## PG 40:7

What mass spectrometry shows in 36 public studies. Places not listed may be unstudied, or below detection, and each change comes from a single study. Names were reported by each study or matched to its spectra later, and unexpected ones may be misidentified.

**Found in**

liver (Mus musculus)  5 studies
retina (Mus musculus)  3 studies
sciatic nerve (Mus musculus)  3 studies
Huh-7 Lok cells (Homo sapiens)  2 studies
kidney (Mus musculus)  2 studies
skeletal muscle (Mus musculus)  2 studies
heart (Mus musculus)  2 studies
blood plasma (Homo sapiens)  1 study
MDA-MB-468 cells (Homo sapiens)  1 study
Huh7 cells (Homo sapiens)  1 study
GSC 8-11 cells (Homo sapiens)  1 study
pancreatic cyst fluid (Homo sapiens)  1 study
BT-549 cells (Homo sapiens)  1 study
prostate (Homo sapiens)  1 study
hepatocytes (Homo sapiens)  1 study
brain organoids (Homo sapiens)  1 study
Hep3B cells (Homo sapiens)  1 study
blood plasma (Mus musculus)  1 study
dorsal root ganglion (Mus musculus)  1 study
epididymal adipose tissue (Mus musculus)  1 study
cerebral cortex (Mus musculus)  1 study
RAW264.7 cells (Mus musculus)  1 study
CH12 cells (Mus musculus)  1 study
Neuro2A cells (Mus musculus)  1 study
distal colon (Rattus norvegicus)  1 study
colon (Rattus norvegicus)  1 study
intestinal neoplasm (Rattus norvegicus)  1 study
lung (Rattus norvegicus)  1 study
cultured cells (Trypanosoma brucei brucei)  1 study

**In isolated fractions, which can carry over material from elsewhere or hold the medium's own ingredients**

RAW264.7 cells, dense microsomes (Mus musculus)  1 study
RAW264.7 cells, mitochondria (Mus musculus)  1 study
RAW264.7 cells, nucleus (Mus musculus)  1 study
RAW264.7 cells, plasma membrane (Mus musculus)  1 study
gastrocnemius muscle, mitochondria (Rattus norvegicus)  1 study

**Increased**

thioglycollate-elicited peritoneal macrophages of male mice | high cholesterol/high fat diet vs normal diet, both Ldlr knockout | 3.7× (n=9)
thioglycollate-elicited peritoneal macrophages of male mice | Ldlr knockout vs wild type, both on high cholesterol/high fat diet | 3× (n=9)
tibialis anterior muscle of mice | mdx/mTR vs wild type | 2.5× (n=6)
femoral muscle of male C57BL/6J mice | aged (112 weeks) vs young (8 weeks) | 1.7× (n=5)
left supraspinatus muscle of rats | 10 days after rotator cuff tear vs before tear | 2.6× (n=5)
left supraspinatus muscle of rats | 30 days after rotator cuff tear vs before tear | 2.1× (n=5)
left supraspinatus muscle of rats | 60 days after rotator cuff tear vs before tear | 2.5× (n=5)

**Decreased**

human BT-549 breast cancer cells | eleostearic acid (25 µM, 8 h) vs vehicle, both with ACSL1 siRNA | 1.5× (n=3)
cultured bloodstream-form Trypanosoma brucei brucei strain 427 cells | MMV688279 (0.5 µM, 5 h) vs DMSO | 1.5× (n=4)
cultured bloodstream-form Trypanosoma brucei brucei strain 427 cells | MMV688958 (0.5 µM, 5 h) vs DMSO | 1.6× (n=4)
human MDA-MB-468 breast cancer cells | 370 µM homocysteine for 24 h vs 100 µM methionine at 0 h | 1.9× (n=4)
human MDA-MB-468 breast cancer cells | 370 µM homocysteine for 48 h vs 100 µM methionine at 0 h | 1.6× (n=4)